Homo sapiens IGKV2D-30 Immunoglobulin kappa variable 2D-30

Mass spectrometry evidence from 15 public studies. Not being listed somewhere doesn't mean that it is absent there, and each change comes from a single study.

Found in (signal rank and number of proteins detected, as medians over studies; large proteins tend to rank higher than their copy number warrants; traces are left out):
ovary | rank 120 of 2300 (1 study)
seminal vesicle | rank 230 of 1800 (1 study)
appendix | rank 290 of 2000 (1 study)
placenta | rank 330 of 2500 (1 study)
thyroid | rank 350 of 2200 (1 study)
tonsil | rank 370 of 2200 (1 study)
anus | rank 440 of 2600 (1 study)
prostate | rank 470 of 2500 (1 study)
wound fluid | rank 270 of 750 (1 study)
adrenal gland | rank 600 of 3600 (1 study)
blood plasma | rank 250 of 450 (6 studies, 49 to 430)
vitreous humor | rank 410 of 640 (1 study)
drain fluid | rank 780 of 1500 (1 study)
mitral valve | rank 1200 of 3000 (1 study)
tear fluid | rank 1300 of 2400 (3 studies, 580 to 1500)
endometrium | rank 2600 of 4000 (1 study)

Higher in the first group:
reconditioning with whole blood vs decellularized — tissue-engineered human veins — 5.3-fold (n=15)